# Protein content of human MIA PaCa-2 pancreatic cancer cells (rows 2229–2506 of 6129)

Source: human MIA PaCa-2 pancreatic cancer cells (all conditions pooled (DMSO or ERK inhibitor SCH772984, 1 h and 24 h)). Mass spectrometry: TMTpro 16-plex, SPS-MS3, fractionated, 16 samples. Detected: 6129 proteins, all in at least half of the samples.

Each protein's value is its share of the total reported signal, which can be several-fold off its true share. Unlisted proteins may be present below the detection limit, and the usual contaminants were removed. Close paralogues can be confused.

| Rank | Gene | Accession | Name | Abundance (ppm) |
| --- | --- | --- | --- | --- |
| 2229 | INTS1 | Q8N201 | Integrator complex subunit 1 | 67 |
| 2230 | NAGK | Q9UJ70 | N-acetyl-D-glucosamine kinase | 67 |
| 2231 | RNF20 | Q5VTR2 | E3 ubiquitin-protein ligase BRE1A | 67 |
| 2232 | PPIG | Q13427 | Peptidyl-prolyl cis-trans isomerase G | 67 |
| 2233 | CCDC88A | Q3V6T2 | Girdin | 67 |
| 2234 | GNG12 | Q9UBI6 | Guanine nucleotide-binding protein G(I)/G(S)/G(O) subunit gamma-12 | 67 |
| 2235 | SLC25A10 | Q9UBX3 | Mitochondrial dicarboxylate carrier | 67 |
| 2236 | NIPBL | Q6KC79 | Nipped-B-like protein | 67 |
| 2237 | HTATIP2 | Q9BUP3 | Protein HTATIP2 | 67 |
| 2238 | RARS2 | Q5T160 | Probable arginine--tRNA ligase, mitochondrial | 67 |
| 2239 | PPIL3 | Q9H2H8 | Peptidyl-prolyl cis-trans isomerase-like 3 | 67 |
| 2240 | EEFSEC | P57772 | Selenocysteine-specific elongation factor | 67 |
| 2241 | TWF2 | Q6IBS0 | Twinfilin-2 | 67 |
| 2242 | DHRS7 | Q9Y394 | Dehydrogenase/reductase SDR family member 7 | 67 |
| 2243 | RPS16 | P62249 | Small ribosomal subunit protein uS9 | 67 |
| 2244 | WDR26 | Q9H7D7 | WD repeat-containing protein 26 | 67 |
| 2245 | AAAS | Q9NRG9 | Aladin | 67 |
| 2246 | ADA | P00813 | Adenosine deaminase | 66 |
| 2247 | LACTB2 | Q53H82 | Endoribonuclease LACTB2 | 66 |
| 2248 | MON2 | Q7Z3U7 | Protein MON2 homolog | 66 |
| 2249 | ACSF3 | Q4G176 | Malonate--CoA ligase ACSF3, mitochondrial | 66 |
| 2250 | CCDC6 | Q16204 | Coiled-coil domain-containing protein 6 | 66 |
| 2251 | OSBPL11 | Q9BXB4 | Oxysterol-binding protein-related protein 11 | 66 |
| 2252 | NELFB | Q8WX92 | Negative elongation factor B | 66 |
| 2253 | UBE2D1/UBE2D4 | P51668 | Ubiquitin-conjugating enzyme E2 D1 | 66 |
| 2254 | GTPBP1 | O00178 | GTP-binding protein 1 | 66 |
| 2255 | MAN2A1 | Q16706 | Alpha-mannosidase 2 | 66 |
| 2256 | NOM1 | Q5C9Z4 | Nucleolar MIF4G domain-containing protein 1 | 66 |
| 2257 | PEA15 | Q15121 | Astrocytic phosphoprotein PEA-15 | 66 |
| 2258 | TRAF2 | Q12933 | TNF receptor-associated factor 2 | 66 |
| 2259 | ACAD11 | Q709F0 | Acyl-CoA dehydrogenase family member 11 | 66 |
| 2260 | FABP5 | Q01469 | Fatty acid-binding protein 5 | 66 |
| 2261 | GNL1 | P36915 | Guanine nucleotide-binding protein-like 1 | 65 |
| 2262 | MARK2 | Q7KZI7 | Serine/threonine-protein kinase MARK2 | 65 |
| 2263 | ARHGEF7 | Q14155 | Rho guanine nucleotide exchange factor 7 | 65 |
| 2264 | MRPL58 | Q14197 | Large ribosomal subunit protein mL62 | 65 |
| 2265 | KPNA1 | P52294 | Importin subunit alpha-5 | 65 |
| 2266 | FKBP1A | P62942 | Peptidyl-prolyl cis-trans isomerase FKBP1A | 65 |
| 2267 | WWTR1 | Q9GZV5 | WW domain-containing transcription regulator protein 1 | 65 |
| 2268 | CIAO1 | O76071 | Probable cytosolic iron-sulfur protein assembly protein CIAO1 | 65 |
| 2269 | SMAD3 | P84022 | Mothers against decapentaplegic homolog 3 | 65 |
| 2270 | SEC24B | O95487 | Protein transport protein Sec24B | 65 |
| 2271 | NEDD8 | Q15843 | Ubiquitin-like protein NEDD8 | 65 |
| 2272 | CSTF2 | P33240 | Cleavage stimulation factor subunit 2 | 65 |
| 2273 | SMPD4 | Q9NXE4 | Sphingomyelin phosphodiesterase 4 | 65 |
| 2274 | TBCC | Q15814 | Tubulin-specific chaperone C | 65 |
| 2275 | SMNDC1 | O75940 | Survival of motor neuron-related-splicing factor 30 | 65 |
| 2276 | CTDP1 | Q9Y5B0 | RNA polymerase II subunit A C-terminal domain phosphatase | 65 |
| 2277 | SEC23B | Q15437 | Protein transport protein Sec23B | 65 |
| 2278 | ARFGAP3 | Q9NP61 | ADP-ribosylation factor GTPase-activating protein 3 | 64 |
| 2279 | USP4 | Q13107 | Ubiquitin carboxyl-terminal hydrolase 4 | 64 |
| 2280 | ATP6V1D | Q9Y5K8 | V-type proton ATPase subunit D | 64 |
| 2281 | PALD1 | Q9ULE6 | Paladin | 64 |
| 2282 | VWA8 | A3KMH1 | von Willebrand factor A domain-containing protein 8 | 64 |
| 2283 | QRICH1 | Q2TAL8 | Transcriptional regulator QRICH1 | 64 |
| 2284 | PSME3IP1 | Q9GZU8 | PSME3-interacting protein | 64 |
| 2285 | RHOT2 | Q8IXI1 | Mitochondrial Rho GTPase 2 | 64 |
| 2286 | DNMBP | Q6XZF7 | Dynamin-binding protein | 64 |
| 2287 | TXNRD2 | Q9NNW7 | Thioredoxin reductase 2, mitochondrial | 64 |
| 2288 | YTHDF1 | Q9BYJ9 | YTH domain-containing family protein 1 | 64 |
| 2289 | POGZ | Q7Z3K3 | Pogo transposable element with ZNF domain | 64 |
| 2290 | DDX50 | Q9BQ39 | ATP-dependent RNA helicase DDX50 | 64 |
| 2291 | DDX49 | Q9Y6V7 | Probable ATP-dependent RNA helicase DDX49 | 64 |
| 2292 | NCOR1 | O75376 | Nuclear receptor corepressor 1 | 63 |
| 2293 | DTX3L | Q8TDB6 | E3 ubiquitin-protein ligase DTX3L | 63 |
| 2294 | SCYL2 | Q6P3W7 | SCY1-like protein 2 | 63 |
| 2295 | SPC25 | Q9HBM1 | Kinetochore protein Spc25 | 63 |
| 2296 | ARAF | P10398 | Serine/threonine-protein kinase A-Raf | 63 |
| 2297 | PPIP5K2 | O43314 | Inositol hexakisphosphate and diphosphoinositol-pentakisphosphate kinase 2 | 63 |
| 2298 | PCYOX1 | Q9UHG3 | Prenylcysteine oxidase 1 | 63 |
| 2299 | PEX14 | O75381 | Peroxisomal membrane protein PEX14 | 63 |
| 2300 | PRRC1 | Q96M27 | Protein PRRC1 | 63 |
| 2301 | GNB2 | P62879 | Guanine nucleotide-binding protein G(I)/G(S)/G(T) subunit beta-2 | 63 |
| 2302 | S100A10 | P60903 | Protein S100-A10 | 63 |
| 2303 | NT5C3A | Q9H0P0 | Cytosolic 5'-nucleotidase 3A | 63 |
| 2304 | ATP6V0A2 | Q9Y487 | V-type proton ATPase 116 kDa subunit a 2 | 63 |
| 2305 | GOPC | Q9HD26 | Golgi-associated PDZ and coiled-coil motif-containing protein | 63 |
| 2306 | NUDT9 | Q9BW91 | ADP-ribose pyrophosphatase, mitochondrial | 63 |
| 2307 | TM9SF3 | Q9HD45 | Transmembrane 9 superfamily member 3 | 63 |
| 2308 | ARFIP1 | P53367 | Arfaptin-1 | 62 |
| 2309 | SMARCA4 | P51532 | SWI/SNF-related matrix-associated actin-dependent regulator of chromatin subfamily A member 4 | 62 |
| 2310 | UBXN1 | Q04323 | UBX domain-containing protein 1 | 62 |
| 2311 | NTMT1 | Q9BV86 | N-terminal Xaa-Pro-Lys N-methyltransferase 1 | 62 |
| 2312 | TRAPPC8 | Q9Y2L5 | Trafficking protein particle complex subunit 8 | 62 |
| 2313 | NCBP2 | P52298 | Nuclear cap-binding protein subunit 2 | 62 |
| 2314 | IQGAP3 | Q86VI3 | Ras GTPase-activating-like protein IQGAP3 | 62 |
| 2315 | TRMT1 | Q9NXH9 | tRNA (guanine(26)-N(2))-dimethyltransferase | 62 |
| 2316 | COQ9 | O75208 | Ubiquinone biosynthesis protein COQ9, mitochondrial | 62 |
| 2317 | UCHL3 | P15374 | Ubiquitin carboxyl-terminal hydrolase isozyme L3 | 62 |
| 2318 | OGFOD1 | Q8N543 | Prolyl 3-hydroxylase OGFOD1 | 62 |
| 2319 | HMOX2 | P30519 | Heme oxygenase 2 | 62 |
| 2320 | NUP88 | Q99567 | Nuclear pore complex protein Nup88 | 62 |
| 2321 | RB1 | P06400 | Retinoblastoma-associated protein | 62 |
| 2322 | NFKB1 | P19838 | Nuclear factor NF-kappa-B p105 subunit | 62 |
| 2323 | NCBP3 | Q53F19 | Nuclear cap-binding protein subunit 3 | 62 |
| 2324 | URI1 | O94763 | Unconventional prefoldin RPB5 interactor 1 | 62 |
| 2325 | GTF2H2C/GTF2H2 | Q6P1K8 | General transcription factor IIH subunit 2-like protein | 62 |
| 2326 | SCLY | Q96I15 | Selenocysteine lyase | 62 |
| 2327 | CLPP | Q16740 | ATP-dependent Clp protease proteolytic subunit, mitochondrial | 62 |
| 2328 | LSM14A | Q8ND56 | Protein LSM14 homolog A | 62 |
| 2329 | DCP1A | Q9NPI6 | mRNA-decapping enzyme 1A | 62 |
| 2330 | PRRC2B | Q5JSZ5 | Protein PRRC2B | 62 |
| 2331 | GALK1 | P51570 | Galactokinase | 61 |
| 2332 | MRC2 | Q9UBG0 | C-type mannose receptor 2 | 61 |
| 2333 | GPRIN1 | Q7Z2K8 | G protein-regulated inducer of neurite outgrowth 1 | 61 |
| 2334 | SAMD4B | Q5PRF9 | Protein Smaug homolog 2 | 61 |
| 2335 | PFDN2 | Q9UHV9 | Prefoldin subunit 2 | 61 |
| 2336 | FAH | P16930 | Fumarylacetoacetase | 61 |
| 2337 | IRF2BPL | Q9H1B7 | Probable E3 ubiquitin-protein ligase IRF2BPL | 61 |
| 2338 | BLVRA | P53004 | Biliverdin reductase A | 61 |
| 2339 | PLK1 | P53350 | Serine/threonine-protein kinase PLK1 | 61 |
| 2340 | EPN1 | Q9Y6I3 | Epsin-1 | 61 |
| 2341 | RASA1 | P20936 | Ras GTPase-activating protein 1 | 61 |
| 2342 | CTPS2 | Q9NRF8 | CTP synthase 2 | 61 |
| 2343 | MYPN | Q86TC9 | Myopalladin | 61 |
| 2344 | MRPS35 | P82673 | Small ribosomal subunit protein mS35 | 61 |
| 2345 | DENND4C | Q5VZ89 | DENN domain-containing protein 4C | 61 |
| 2346 | NENF | Q9UMX5 | Neudesin | 61 |
| 2347 | TIMM23/TIMM23B | O14925 | Mitochondrial import inner membrane translocase subunit Tim23 | 61 |
| 2348 | OGFR | Q9NZT2 | Opioid growth factor receptor | 61 |
| 2349 | EIF4G3 | O43432 | Eukaryotic translation initiation factor 4 gamma 3 | 61 |
| 2350 | UTP11 | Q9Y3A2 | Probable U3 small nucleolar RNA-associated protein 11 | 61 |
| 2351 | NIPSNAP1 | Q9BPW8 | Protein NipSnap homolog 1 | 61 |
| 2352 | AARS2 | Q5JTZ9 | Alanine--tRNA ligase, mitochondrial | 61 |
| 2353 | FIP1L1 | Q6UN15 | Pre-mRNA 3'-end-processing factor FIP1 | 61 |
| 2354 | NCK1 | P16333 | SH2/SH3 adapter protein NCK1 | 61 |
| 2355 | NCLN | Q969V3 | BOS complex subunit NCLN | 60 |
| 2356 | GOLGA5 | Q8TBA6 | Golgin subfamily A member 5 | 60 |
| 2357 | THYN1 | Q9P016 | Thymocyte nuclear protein 1 | 60 |
| 2358 | MRPS25 | P82663 | Small ribosomal subunit protein mS25 | 60 |
| 2359 | MARS2 | Q96GW9 | Methionine--tRNA ligase, mitochondrial | 60 |
| 2360 | RNASEH2A | O75792 | Ribonuclease H2 subunit A | 60 |
| 2361 | FAM114A2 | Q9NRY5 | Protein FAM114A2 | 60 |
| 2362 | SCAMP3 | O14828 | Secretory carrier-associated membrane protein 3 | 60 |
| 2363 | GTF3C2 | Q8WUA4 | General transcription factor 3C polypeptide 2 | 60 |
| 2364 | TARS2 | Q9BW92 | Threonine--tRNA ligase, mitochondrial | 60 |
| 2365 | VPS53 | Q5VIR6 | Vacuolar protein sorting-associated protein 53 homolog | 60 |
| 2366 | ADIRF | Q15847 | Adipogenesis regulatory factor | 60 |
| 2367 | TIGAR | Q9NQ88 | Fructose-2,6-bisphosphatase TIGAR | 60 |
| 2368 | H1-3 | P16402 | Histone H1.3 | 60 |
| 2369 | NPEPL1 | Q8NDH3 | Probable aminopeptidase NPEPL1 | 60 |
| 2370 | SRFBP1 | Q8NEF9 | Serum response factor-binding protein 1 | 60 |
| 2371 | SMAP1 | Q8IYB5 | Stromal membrane-associated protein 1 | 60 |
| 2372 | MRPL16 | Q9NX20 | Large ribosomal subunit protein uL16m | 60 |
| 2373 | WTAP | Q15007 | Pre-mRNA-splicing regulator WTAP | 60 |
| 2374 | NELFE | P18615 | Negative elongation factor E | 60 |
| 2375 | CHAF1B | Q13112 | Chromatin assembly factor 1 subunit B | 60 |
| 2376 | RIPK1 | Q13546 | Receptor-interacting serine/threonine-protein kinase 1 | 60 |
| 2377 | LARP7 | Q4G0J3 | La-related protein 7 | 60 |
| 2378 | ZC3H13 | Q5T200 | Zinc finger CCCH domain-containing protein 13 | 60 |
| 2379 | NIF3L1 | Q9GZT8 | NIF3-like protein 1 | 59 |
| 2380 | TRAPPC1 | Q9Y5R8 | Trafficking protein particle complex subunit 1 | 59 |
| 2381 | WDR73 | Q6P4I2 | Integrator complex assembly factor WDR73 | 59 |
| 2382 | ODR4 | Q5SWX8 | Protein odr-4 homolog | 59 |
| 2383 | CC2D1B | Q5T0F9 | Coiled-coil and C2 domain-containing protein 1B | 59 |
| 2384 | MLLT1 | Q03111 | Protein ENL | 59 |
| 2385 | MAGED2 | Q9UNF1 | Melanoma-associated antigen D2 | 59 |
| 2386 | MRPL45 | Q9BRJ2 | Large ribosomal subunit protein mL45 | 59 |
| 2387 | SRA1 | Q9HD15 | Steroid receptor RNA activator 1 | 59 |
| 2388 | RBM33 | Q96EV2 | RNA-binding protein 33 | 59 |
| 2389 | MVD | P53602 | Diphosphomevalonate decarboxylase | 59 |
| 2390 | KYAT3 | Q6YP21 | Kynurenine--oxoglutarate transaminase 3 | 59 |
| 2391 | MRM3 | Q9HC36 | rRNA methyltransferase 3, mitochondrial | 59 |
| 2392 | CWC22 | Q9HCG8 | Pre-mRNA-splicing factor CWC22 homolog | 59 |
| 2393 | SLC39A10 | Q9ULF5 | Zinc transporter ZIP10 | 59 |
| 2394 | RHEB | Q15382 | GTP-binding protein Rheb | 59 |
| 2395 | UBE3C | Q15386 | Ubiquitin-protein ligase E3C | 59 |
| 2396 | AGPAT5 | Q9NUQ2 | 1-acyl-sn-glycerol-3-phosphate acyltransferase epsilon | 58 |
| 2397 | DRAP1 | Q14919 | Dr1-associated corepressor | 58 |
| 2398 | SYNJ1 | O43426 | Synaptojanin-1 | 58 |
| 2399 | YES1 | P07947 | Tyrosine-protein kinase Yes | 58 |
| 2400 | UFSP2 | Q9NUQ7 | Ufm1-specific protease 2 | 58 |
| 2401 | KIF3B | O15066 | Kinesin-like protein KIF3B | 58 |
| 2402 | MRPS18A | Q9NVS2 | Large ribosomal subunit protein mL66 | 58 |
| 2403 | SLC25A24 | Q6NUK1 | Mitochondrial adenyl nucleotide antiporter SLC25A24 | 58 |
| 2404 | UQCC2 | Q9BRT2 | Ubiquinol-cytochrome c reductase complex assembly factor 2 | 58 |
| 2405 | NSA2 | O95478 | Ribosome biogenesis protein NSA2 homolog | 58 |
| 2406 | SRPK2 | P78362 | SRSF protein kinase 2 | 58 |
| 2407 | IRF2BP2 | Q7Z5L9 | Interferon regulatory factor 2-binding protein 2 | 58 |
| 2408 | PBRM1 | Q86U86 | Protein polybromo-1 | 58 |
| 2409 | MRPS2 | Q9Y399 | Small ribosomal subunit protein uS2m | 58 |
| 2410 | PCYT2 | Q99447 | Ethanolamine-phosphate cytidylyltransferase | 58 |
| 2411 | POLA2 | Q14181 | DNA polymerase alpha subunit B | 58 |
| 2412 | POLE | Q07864 | DNA polymerase epsilon catalytic subunit A | 58 |
| 2413 | Q6ZSR9 | Q6ZSR9 | Uncharacterized protein FLJ45252 | 58 |
| 2414 | KIN | O60870 | DNA/RNA-binding protein KIN17 | 57 |
| 2415 | RFC3 | P40938 | Replication factor C subunit 3 | 57 |
| 2416 | CHCHD2/CHCHD2P9 | Q9Y6H1 | Coiled-coil-helix-coiled-coil-helix domain-containing protein 2 | 57 |
| 2417 | LNPEP | Q9UIQ6 | Leucyl-cystinyl aminopeptidase | 57 |
| 2418 | NHLRC2 | Q8NBF2 | NHL repeat-containing protein 2 | 57 |
| 2419 | SAP30BP | Q9UHR5 | SAP30-binding protein | 57 |
| 2420 | GAK | O14976 | Cyclin-G-associated kinase | 57 |
| 2421 | MRI1 | Q9BV20 | Methylthioribose-1-phosphate isomerase | 57 |
| 2422 | PNPO | Q9NVS9 | Pyridoxine-5'-phosphate oxidase | 57 |
| 2423 | GINS3 | Q9BRX5 | DNA replication complex GINS protein PSF3 | 57 |
| 2424 | SNAP23 | O00161 | Synaptosomal-associated protein 23 | 57 |
| 2425 | ELP3 | Q9H9T3 | Elongator complex protein 3 | 57 |
| 2426 | APOBEC3B | Q9UH17 | DNA dC->dU-editing enzyme APOBEC-3B | 57 |
| 2427 | PUS1 | Q9Y606 | Pseudouridylate synthase 1 homolog | 57 |
| 2428 | CCDC93 | Q567U6 | Coiled-coil domain-containing protein 93 | 57 |
| 2429 | GMDS | O60547 | GDP-mannose 4,6 dehydratase | 57 |
| 2430 | MOSPD2 | Q8NHP6 | Motile sperm domain-containing protein 2 | 57 |
| 2431 | ARHGAP17 | Q68EM7 | Rho GTPase-activating protein 17 | 56 |
| 2432 | GET4 | Q7L5D6 | Golgi to ER traffic protein 4 homolog | 56 |
| 2433 | PPIL4 | Q8WUA2 | Peptidyl-prolyl cis-trans isomerase-like 4 | 56 |
| 2434 | COX7C | P15954 | Cytochrome c oxidase subunit 7C, mitochondrial | 56 |
| 2435 | MRPS34 | P82930 | Small ribosomal subunit protein mS34 | 56 |
| 2436 | COA4 | Q9NYJ1 | Cytochrome c oxidase assembly factor 4 homolog, mitochondrial | 56 |
| 2437 | ZNF451 | Q9Y4E5 | E3 SUMO-protein ligase ZNF451 | 56 |
| 2438 | M6PR | P20645 | Cation-dependent mannose-6-phosphate receptor | 56 |
| 2439 | EXOC3 | O60645 | Exocyst complex component 3 | 56 |
| 2440 | BAX | Q07812 | Apoptosis regulator BAX | 56 |
| 2441 | PPP6R2 | O75170 | Serine/threonine-protein phosphatase 6 regulatory subunit 2 | 56 |
| 2442 | PPAN | Q9NQ55 | Suppressor of SWI4 1 homolog | 56 |
| 2443 | GMPPA | Q96IJ6 | Mannose-1-phosphate guanylyltransferase regulatory subunit alpha | 56 |
| 2444 | LAMP1 | P11279 | Lysosome-associated membrane glycoprotein 1 | 56 |
| 2445 | RRP8 | O43159 | Ribosomal RNA-processing protein 8 | 56 |
| 2446 | AAR2 | Q9Y312 | Protein AAR2 homolog | 56 |
| 2447 | HSD17B11 | Q8NBQ5 | Estradiol 17-beta-dehydrogenase 11 | 56 |
| 2448 | CMSS1 | Q9BQ75 | Protein CMSS1 | 56 |
| 2449 | LSM4 | Q9Y4Z0 | U6 snRNA-associated Sm-like protein LSm4 | 56 |
| 2450 | SRCAP | Q6ZRS2 | Helicase SRCAP | 55 |
| 2451 | RBM22 | Q9NW64 | Pre-mRNA-splicing factor RBM22 | 55 |
| 2452 | DNAJB6 | O75190 | DnaJ homolog subfamily B member 6 | 55 |
| 2453 | QSER1 | Q2KHR3 | Glutamine and serine-rich protein 1 | 55 |
| 2454 | PPIL2 | Q13356 | RING-type E3 ubiquitin-protein ligase PPIL2 | 55 |
| 2455 | SRC | P12931 | Proto-oncogene tyrosine-protein kinase Src | 55 |
| 2456 | RBM42 | Q9BTD8 | RNA-binding protein 42 | 55 |
| 2457 | SPC24 | Q8NBT2 | Kinetochore protein Spc24 | 55 |
| 2458 | CPD | O75976 | Carboxypeptidase D | 55 |
| 2459 | BABAM2 | Q9NXR7 | BRISC and BRCA1-A complex member 2 | 55 |
| 2460 | SLC39A14 | Q15043 | Metal cation symporter ZIP14 | 55 |
| 2461 | RSBN1 | Q5VWQ0 | Lysine-specific demethylase 9 | 55 |
| 2462 | GNB1L | Q9BYB4 | Guanine nucleotide-binding protein subunit beta-like protein 1 | 55 |
| 2463 | CELF1 | Q92879 | CUGBP Elav-like family member 1 | 55 |
| 2464 | NGDN | Q8NEJ9 | Neuroguidin | 55 |
| 2465 | NBAS | A2RRP1 | NBAS subunit of NRZ tethering complex | 55 |
| 2466 | GNG5/GNG5B | P63218 | Guanine nucleotide-binding protein G(I)/G(S)/G(O) subunit gamma-5 | 55 |
| 2467 | DCTD | P32321 | Deoxycytidylate deaminase | 55 |
| 2468 | CDK7 | P50613 | Cyclin-dependent kinase 7 | 55 |
| 2469 | TXNL4A | P83876 | Thioredoxin-like protein 4A | 55 |
| 2470 | WDR55 | Q9H6Y2 | WD repeat-containing protein 55 | 55 |
| 2471 | NELFCD | Q8IXH7 | Negative elongation factor C/D | 55 |
| 2472 | LIN7C | Q9NUP9 | Protein lin-7 homolog C | 55 |
| 2473 | TTC4 | O95801 | Tetratricopeptide repeat protein 4 | 55 |
| 2474 | ASS1 | P00966 | Argininosuccinate synthase | 55 |
| 2475 | PLCL2 | Q9UPR0 | Inactive phospholipase C-like protein 2 | 55 |
| 2476 | GOLIM4 | O00461 | Golgi integral membrane protein 4 | 55 |
| 2477 | PIK3C3 | Q8NEB9 | Phosphatidylinositol 3-kinase catalytic subunit type 3 | 54 |
| 2478 | KIFBP | Q96EK5 | KIF-binding protein | 54 |
| 2479 | FAM161B | Q96MY7 | Protein FAM161B | 54 |
| 2480 | AURKB | Q96GD4 | Aurora kinase B | 54 |
| 2481 | MKLN1 | Q9UL63 | Muskelin | 54 |
| 2482 | COG2 | Q14746 | Conserved oligomeric Golgi complex subunit 2 | 54 |
| 2483 | CLCC1 | Q96S66 | Chloride channel CLIC-like protein 1 | 54 |
| 2484 | INTS7 | Q9NVH2 | Integrator complex subunit 7 | 54 |
| 2485 | OTUD4 | Q01804 | OTU domain-containing protein 4 | 54 |
| 2486 | XPO4 | Q9C0E2 | Exportin-4 | 54 |
| 2487 | SMG8 | Q8ND04 | Nonsense-mediated mRNA decay factor SMG8 | 54 |
| 2488 | RABL6 | Q3YEC7 | Rab-like protein 6 | 54 |
| 2489 | MAP2K4 | P45985 | Dual specificity mitogen-activated protein kinase kinase 4 | 54 |
| 2490 | TFIP11 | Q9UBB9 | Tuftelin-interacting protein 11 | 54 |
| 2491 | MT-CO2 | P00403 | Cytochrome c oxidase subunit 2 | 54 |
| 2492 | RBM47 | A0AV96 | RNA-binding protein 47 | 54 |
| 2493 | COPG2 | Q9UBF2 | Coatomer subunit gamma-2 | 54 |
| 2494 | PPT1 | P50897 | Palmitoyl-protein thioesterase 1 | 54 |
| 2495 | APPL1 | Q9UKG1 | DCC-interacting protein 13-alpha | 54 |
| 2496 | TBL2 | Q9Y4P3 | Transducin beta-like protein 2 | 54 |
| 2497 | RAB18 | Q9NP72 | Ras-related protein Rab-18 | 54 |
| 2498 | MBD1 | Q9UIS9 | Methyl-CpG-binding domain protein 1 | 54 |
| 2499 | RAB5A | P20339 | Ras-related protein Rab-5A | 54 |
| 2500 | HELZ2 | Q9BYK8 | 3'-5' exoribonuclease HELZ2 | 54 |
| 2501 | VCPIP1 | Q96JH7 | Deubiquitinating protein VCPIP1 | 54 |
| 2502 | CC2D1A | Q6P1N0 | Coiled-coil and C2 domain-containing protein 1A | 54 |
| 2503 | AFF4 | Q9UHB7 | AF4/FMR2 family member 4 | 54 |
| 2504 | SDSL | Q96GA7 | Serine dehydratase-like | 54 |
| 2505 | PAK1IP1 | Q9NWT1 | p21-activated protein kinase-interacting protein 1 | 54 |
| 2506 | PML | P29590 | Protein PML | 54 |